# Equus caballus SEC11A – Signal peptidase complex catalytic subunit SEC11 [F6TG43]

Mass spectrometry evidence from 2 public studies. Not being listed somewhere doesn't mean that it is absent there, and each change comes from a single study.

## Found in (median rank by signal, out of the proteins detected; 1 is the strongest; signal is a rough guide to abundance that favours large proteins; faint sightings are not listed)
  deep digital flexor tendon — rank 1100 of 3900 (1 study)
  common digital extensor tendon — rank 1200 of 3800 (1 study)
  superficial digital flexor tendon — rank 1400 of 4600 (1 study)
  articular cartilage — rank 1600 of 3000 (1 study)